## PA2082 – Probable transcriptional regulator, Pseudomonas aeruginosa

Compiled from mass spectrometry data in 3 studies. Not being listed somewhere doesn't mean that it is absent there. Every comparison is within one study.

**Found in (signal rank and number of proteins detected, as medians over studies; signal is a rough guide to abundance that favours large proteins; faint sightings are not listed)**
- cultured cells (Pseudomonas aeruginosa with Pseudomonas phage WCHPA-P1) — #1700 of 3400 (1 study)
- cultured cells (Pseudomonas aeruginosa with Pseudomonas phage phiKZ) — #1900 of 2700 (1 study)
- cultured cells — #2700 of 4100 (1 study)